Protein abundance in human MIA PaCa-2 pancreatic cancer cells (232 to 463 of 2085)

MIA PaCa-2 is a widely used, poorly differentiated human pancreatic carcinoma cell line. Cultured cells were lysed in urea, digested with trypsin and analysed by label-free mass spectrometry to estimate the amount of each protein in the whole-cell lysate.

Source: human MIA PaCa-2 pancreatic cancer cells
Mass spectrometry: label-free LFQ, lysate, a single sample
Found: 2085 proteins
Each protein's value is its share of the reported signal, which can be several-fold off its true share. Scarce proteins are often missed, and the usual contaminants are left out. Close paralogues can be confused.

symbol	accession	protein	abundance (%)
PCBP1	Q15365	Poly(rC)-binding protein 1	0.075
WARS1	P23381	Tryptophan--tRNA ligase, cytoplasmic	0.075
RPS27A/UBA52/UBB/…	P62979	Ubiquitin-ribosomal protein eS31 fusion protein	0.074
RPL15	P61313	Large ribosomal subunit protein eL15	0.074
MDH1	P40925	Malate dehydrogenase, cytoplasmic	0.074
ITGB4	P16144	Integrin beta-4	0.074
RPL10/RPL10L	P27635	Large ribosomal subunit protein uL16	0.073
RPL18A	Q02543	Large ribosomal subunit protein eL20	0.072
TFRC/TFR2	P02786	Transferrin receptor protein 1	0.072
PPA1	Q15181	Inorganic pyrophosphatase	0.072
ACAT1	P24752	Acetyl-CoA acetyltransferase, mitochondrial	0.072
RPS13	P62277	Small ribosomal subunit protein uS15	0.071
RUVBL2	Q9Y230	RuvB-like 2	0.071
TPM4	P67936	Tropomyosin alpha-4 chain	0.07
PPIB	P23284	Peptidyl-prolyl cis-trans isomerase B	0.07
RPL28	P46779	Large ribosomal subunit protein eL28	0.069
RPL11	P62913	Large ribosomal subunit protein uL5	0.069
RPL10A	P62906	Large ribosomal subunit protein uL1	0.069
SLC3A2	P08195	Amino acid transporter heavy chain SLC3A2	0.068
ARF4	P18085	ADP-ribosylation factor 4	0.068
IMPDH2	P12268	Inosine-5'-monophosphate dehydrogenase 2	0.068
PHB2	Q99623	Prohibitin-2	0.067
MVP	Q14764	Major vault protein	0.067
EIF4G1	Q04637	Eukaryotic translation initiation factor 4 gamma 1	0.067
NAP1L1	P55209	Nucleosome assembly protein 1-like 1	0.067
RPS25	P62851	Small ribosomal subunit protein eS25	0.067
ITGB1	P05556	Integrin beta-1	0.067
HADHA	P40939	Trifunctional enzyme subunit alpha, mitochondrial	0.067
SNRPD2	P62316	Small nuclear ribonucleoprotein Sm D2	0.066
ANP32A/ANP32D/ANP32CP	P39687	Acidic leucine-rich nuclear phosphoprotein 32 family member A	0.066
ACTR3/ACTR3B/ACTR3C	P61158	Actin-related protein 3	0.066
FUS	P35637	RNA-binding protein FUS	0.065
RPL18	Q07020	Large ribosomal subunit protein eL18	0.065
HSPB1	P04792	Heat shock protein beta-1	0.064
NT5E	P21589	5'-nucleotidase	0.064
CLIC4	Q9Y696	Chloride intracellular channel protein 4	0.064
DDX3X/DDX3Y/DDX4	O00571	ATP-dependent RNA helicase DDX3X	0.064
RPL13A/RPL13AP3	P40429	Large ribosomal subunit protein uL13	0.064
PRDX2	P32119	Peroxiredoxin-2	0.063
RPL22	P35268	Large ribosomal subunit protein eL22	0.063
HNRNPUL2	Q1KMD3	Heterogeneous nuclear ribonucleoprotein U-like protein 2	0.063
SRSF3	P84103	Serine/arginine-rich splicing factor 3	0.063
CDK1/CDK13/CDK12/…	P06493	Cyclin-dependent kinase 1	0.062
HNRNPH3	P31942	Heterogeneous nuclear ribonucleoprotein H3	0.062
RUVBL1	Q9Y265	RuvB-like 1	0.062
SSB	P05455	Lupus La protein	0.062
EIF3B	P55884	Eukaryotic translation initiation factor 3 subunit B	0.062
HDGF	P51858	Hepatoma-derived growth factor	0.062
ACLY	P53396	ATP-citrate synthase	0.062
CAPNS1/CAPNS2	P04632	Calpain small subunit 1	0.061
EEF1B2	P24534	Elongation factor 1-beta	0.061
PDIA4	P13667	Protein disulfide-isomerase A4	0.061
PSMA1	P25786	Proteasome subunit alpha type-1	0.061
VDAC2	P45880	Non-selective voltage-gated ion channel VDAC2	0.06
PSMC2	P35998	26S proteasome regulatory subunit 7	0.059
LMNB2	Q03252	Lamin-B2	0.059
EIF2S1	P05198	Eukaryotic translation initiation factor 2 subunit 1	0.059
SPTBN1	Q01082	Spectrin beta chain, non-erythrocytic 1	0.059
PPP1CA	P62136	Serine/threonine-protein phosphatase PP1-alpha catalytic subunit	0.058
SEPTIN7	Q16181	Septin-7	0.058
RPL23A/ZNF622	P62750	Large ribosomal subunit protein uL23	0.058
SFN	P31947	14-3-3 protein sigma	0.057
SERPINH1	P50454	Serpin H1	0.057
EIF4H	Q15056	Eukaryotic translation initiation factor 4H	0.057
UBE2L3/UBE2L5	P68036	Ubiquitin-conjugating enzyme E2 L3	0.057
SEPTIN2	Q15019	Septin-2	0.057
HNRNPA0	Q13151	Heterogeneous nuclear ribonucleoprotein A0	0.056
KARS1	Q15046	Lysine--tRNA ligase	0.055
RPL34	P49207	Large ribosomal subunit protein eL34	0.055
PPP2R1A	P30153	Serine/threonine-protein phosphatase 2A 65 kDa regulatory subunit A alpha isoform	0.055
PFAS	O15067	Phosphoribosylformylglycinamidine synthase	0.055
SLC25A3	Q00325	Solute carrier family 25 member 3	0.055
CS	O75390	Citrate synthase, mitochondrial	0.055
RPS16	P62249	Small ribosomal subunit protein uS9	0.055
NUMA1	Q14980	Nuclear mitotic apparatus protein 1	0.054
ILF2	Q12905	Interleukin enhancer-binding factor 2	0.054
MYL12A/MYL12B	P19105	Myosin regulatory light chain 12A	0.054
ATP1A1/ATP1A3/ATP1A4/…	P05023	Sodium/potassium-transporting ATPase subunit alpha-1	0.054
CORO1C	Q9ULV4	Coronin-1C	0.054
PSMA6	P60900	Proteasome subunit alpha type-6	0.054
BANF1	O75531	Barrier-to-autointegration factor	0.054
C1QBP	Q07021	Complement component 1 Q subcomponent-binding protein, mitochondrial	0.053
EIF3A	Q14152	Eukaryotic translation initiation factor 3 subunit A	0.053
RPL27	P61353	Large ribosomal subunit protein eL27	0.053
SF3B3	Q15393	Splicing factor 3B subunit 3	0.053
EIF6	P56537	Eukaryotic translation initiation factor 6	0.053
PDCD6IP	Q8WUM4	Programmed cell death 6-interacting protein	0.053
CAPZB	P47756	F-actin-capping protein subunit beta	0.053
RPL19	P84098	Large ribosomal subunit protein eL19	0.053
RPL17	P18621	Large ribosomal subunit protein uL22	0.053
TRIM28	Q13263	Transcription intermediary factor 1-beta	0.052
PGD	P52209	6-phosphogluconate dehydrogenase, decarboxylating	0.052
CAND1/CAND2	Q86VP6	Cullin-associated NEDD8-dissociated protein 1	0.052
PLIN3	O60664	Perilipin-3	0.052
RPL9	P32969	Large ribosomal subunit protein uL6	0.052
CACYBP	Q9HB71	Calcyclin-binding protein	0.052
UBE2N/UBE2NL	P61088	Ubiquitin-conjugating enzyme E2 N	0.052
HINT1	P49773	Adenosine 5'-monophosphoramidase HINT1	0.052
TRMT112	Q9UI30	Multifunctional methyltransferase subunit TRM112-like protein	0.052
NUTF2	P61970	Nuclear transport factor 2	0.051
RPL32	P62910	Large ribosomal subunit protein eL32	0.051
PLS3	P13797	Plastin-3	0.051
COPG1	Q9Y678	Coatomer subunit gamma-1	0.051
CCN1	O00622	CCN family member 1	0.051
TPT1/TPT1P8	P13693	Translationally-controlled tumor protein	0.051
CBX3	Q13185	Chromobox protein homolog 3	0.051
PHGDH	O43175	D-3-phosphoglycerate dehydrogenase	0.051
CD59	P13987	CD59 glycoprotein	0.05
TUBB6	Q9BUF5	Tubulin beta-6 chain	0.05
PRPF8	Q6P2Q9	Pre-mRNA-processing-splicing factor 8	0.05
PRDX5	P30044	Peroxiredoxin-5, mitochondrial	0.05
IARS1	P41252	Isoleucine--tRNA ligase, cytoplasmic	0.05
RPL27A	P46776	Large ribosomal subunit protein uL15	0.049
AKR1B1	P15121	Aldo-keto reductase family 1 member B1	0.049
FUBP1	Q96AE4	Far upstream element-binding protein 1	0.049
EGFR/ERBB2	P00533	Epidermal growth factor receptor	0.049
RHOA	P61586	Transforming protein RhoA	0.049
RAB1A/RAB15	P62820	Ras-related protein Rab-1A	0.049
VPS35	Q96QK1	Vacuolar protein sorting-associated protein 35	0.048
NACA/NACA4P	Q13765	Nascent polypeptide-associated complex subunit alpha	0.048
EIF2S3/EIF2S3B	P41091	Eukaryotic translation initiation factor 2 subunit 3	0.047
PRDX3	P30048	Thioredoxin-dependent peroxide reductase, mitochondrial	0.047
BZW1	Q7L1Q6	eIF5-mimic protein 2	0.047
PSMA4	P25789	Proteasome subunit alpha type-4	0.047
ANP32B	Q92688	Acidic leucine-rich nuclear phosphoprotein 32 family member B	0.047
RPL30	P62888	Large ribosomal subunit protein eL30	0.047
RIC8A	Q9NPQ8	Chaperone Ric-8A	0.046
SRSF2	Q01130	Serine/arginine-rich splicing factor 2	0.046
GSTO1	P78417	Glutathione S-transferase omega-1	0.046
PSMD1	Q99460	26S proteasome non-ATPase regulatory subunit 1	0.046
RPL35A	P18077	Large ribosomal subunit protein eL33	0.045
HNRNPAB	Q99729	Heterogeneous nuclear ribonucleoprotein A/B	0.045
NUDC	Q9Y266	Nuclear migration protein nudC	0.045
RPS26/RPS26P11	P62854	Small ribosomal subunit protein eS26	0.045
XPO1	O14980	Exportin-1	0.045
CAD/CPS1	P27708	Multifunctional protein CAD	0.045
EIF3C/EIF3CL	Q99613	Eukaryotic translation initiation factor 3 subunit C	0.045
NASP	P49321	Nuclear autoantigenic sperm protein	0.045
DARS1	P14868	Aspartate--tRNA ligase, cytoplasmic	0.044
NPEPPS/NPEPPSL1	P55786	Puromycin-sensitive aminopeptidase	0.044
ERH	P84090	Enhancer of rudimentary homolog	0.044
SEPTIN11/SEPTIN6	Q9NVA2	Septin-11	0.044
COPB2	P35606	Coatomer subunit beta'	0.044
GNB2/LZTS2	P62879	Guanine nucleotide-binding protein G(I)/G(S)/G(T) subunit beta-2	0.044
RPL26	P61254	Large ribosomal subunit protein uL24	0.044
SUPT16H	Q9Y5B9	FACT complex subunit SPT16	0.044
GART	P22102	Trifunctional purine biosynthetic protein adenosine-3	0.044
CDV3	Q9UKY7	Protein CDV3 homolog	0.044
ITGA6	P23229	Integrin alpha-6	0.044
RPL31	P62899	Large ribosomal subunit protein eL31	0.044
RPL21	P46778	Large ribosomal subunit protein eL21	0.044
PSMA5	P28066	Proteasome subunit alpha type-5	0.044
RPS14	P62263	Small ribosomal subunit protein uS11	0.044
G3BP1	Q13283	Ras GTPase-activating protein-binding protein 1	0.043
RPS21	P63220	Small ribosomal subunit protein eS21	0.043
DLD	P09622	Dihydrolipoyl dehydrogenase, mitochondrial	0.043
COPA	P53621	Coatomer subunit alpha	0.043
YARS1	P54577	Tyrosine--tRNA ligase, cytoplasmic	0.042
RBBP4	Q09028	Histone-binding protein RBBP4	0.042
PSMC3	P17980	26S proteasome regulatory subunit 6A	0.042
CAPZA1	P52907	F-actin-capping protein subunit alpha-1	0.042
TUBB2B	Q9BVA1	Tubulin beta-2B chain	0.042
UQCRC1	P31930	Cytochrome b-c1 complex subunit 1, mitochondrial	0.042
FKBP1A	P62942	Peptidyl-prolyl cis-trans isomerase FKBP1A	0.041
PSMC4	P43686	26S proteasome regulatory subunit 6B	0.041
TPD52L2	O43399	Tumor protein D54	0.041
USP14	P54578	Ubiquitin carboxyl-terminal hydrolase 14	0.041
TUBB8	Q3ZCM7	Tubulin beta-8 chain	0.041
HNRNPR	O43390	Heterogeneous nuclear ribonucleoprotein R	0.041
PSMA7/PSMA8	O14818	Proteasome subunit alpha type-7	0.041
DDB1	Q16531	DNA damage-binding protein 1	0.04
RAC1/RAC3	P63000	Ras-related C3 botulinum toxin substrate 1	0.04
RPS20	P60866	Small ribosomal subunit protein uS10	0.04
HYOU1/TEX15	Q9Y4L1	Hypoxia up-regulated protein 1	0.04
SEPTIN9	Q9UHD8	Septin-9	0.04
SF3B1	O75533	Splicing factor 3B subunit 1	0.04
OLA1	Q9NTK5	Obg-like ATPase 1	0.04
RPL23	P62829	Large ribosomal subunit protein uL14	0.04
MAP4	P27816	Microtubule-associated protein 4	0.039
RAB7A	P51149	Ras-related protein Rab-7a	0.039
RPS17	P08708	Small ribosomal subunit protein eS17	0.039
SOD1	P00441	Superoxide dismutase [Cu-Zn]	0.039
SNRNP200	O75643	U5 small nuclear ribonucleoprotein 200 kDa helicase	0.039
SNRNP70	P08621	U1 small nuclear ribonucleoprotein 70 kDa	0.039
S100A10	P60903	Protein S100-A10	0.039
RPL24	P83731	Large ribosomal subunit protein eL24	0.038
OAT	P04181	Ornithine aminotransferase, mitochondrial	0.038
PSMC1	P62191	26S proteasome regulatory subunit 4	0.038
PSMD13	Q9UNM6	26S proteasome non-ATPase regulatory subunit 13	0.038
MYO1C	O00159	Unconventional myosin-Ic	0.038
TRA2B	P62995	Transformer-2 protein homolog beta	0.038
SUB1	P53999	Activated RNA polymerase II transcriptional coactivator p15	0.038
EIF3E	P60228	Eukaryotic translation initiation factor 3 subunit E	0.037
SF3B2	Q13435	Splicing factor 3B subunit 2	0.037
MCM3	P25205	DNA replication licensing factor MCM3	0.037
RBM3	P98179	RNA-binding protein 3	0.037
SUMO2/SUMO4	P61956	Small ubiquitin-related modifier 2	0.037
RTTN	Q86VV8	Rotatin	0.037
DDX17	Q92841	Probable ATP-dependent RNA helicase DDX17	0.037
H1-5	P16401	Histone H1.5	0.037
LARS1	Q9P2J5	Leucine--tRNA ligase, cytoplasmic	0.037
HSD17B10	Q99714	3-hydroxyacyl-CoA dehydrogenase type-2	0.037
SRSF6	Q13247	Serine/arginine-rich splicing factor 6	0.037
ETFA	P13804	Electron transfer flavoprotein subunit alpha, mitochondrial	0.037
IPO7	O95373	Importin-7	0.037
UBE2V1	Q13404	Ubiquitin-conjugating enzyme E2 variant 1	0.036
ACTR2	P61160	Actin-related protein 2	0.036
TXNRD1	Q16881	Thioredoxin reductase 1, cytoplasmic	0.036
ALDH1A3	P47895	Retinaldehyde dehydrogenase 3	0.036
KIF5B/KIF5C	P33176	Kinesin-1 heavy chain	0.036
PSMC5	P62195	26S proteasome regulatory subunit 8	0.036
COPB1	P53618	Coatomer subunit beta	0.036
EIF2S2	P20042	Eukaryotic translation initiation factor 2 subunit 2	0.036
RAD23B	P54727	UV excision repair protein RAD23 homolog B	0.036
APRT	P07741	Adenine phosphoribosyltransferase	0.036
HMGA1	P17096	High mobility group protein HMG-I/HMG-Y	0.036
PSMD11	O00231	26S proteasome non-ATPase regulatory subunit 11	0.036
ACADVL	P49748	Very long-chain specific acyl-CoA dehydrogenase, mitochondrial	0.036
RPS23	P62266	Small ribosomal subunit protein uS12	0.036
PRPF19	Q9UMS4	Pre-mRNA-processing factor 19	0.035
STOML2	Q9UJZ1	Stomatin-like protein 2, mitochondrial	0.035
MCM6	Q14566	DNA replication licensing factor MCM6	0.035
NIBAN2	Q96TA1	Protein Niban 2	0.035
REXO2	Q9Y3B8	Oligoribonuclease, mitochondrial	0.035
HADHB	P55084	Trifunctional enzyme subunit beta, mitochondrial	0.035
IMMT	Q16891	MICOS complex subunit MIC60	0.035
EPB41L2	O43491	Band 4.1-like protein 2	0.035
ELAVL1/ELAVL2	Q15717	ELAV-like protein 1	0.035
CDC37	Q16543	Hsp90 co-chaperone Cdc37	0.034
ARHGDIB	P52566	Rho GDP-dissociation inhibitor 2	0.034
EIF4A3	P38919	Eukaryotic initiation factor 4A-III	0.034
RPS10/RPS10P5	P46783	Small ribosomal subunit protein eS10	0.034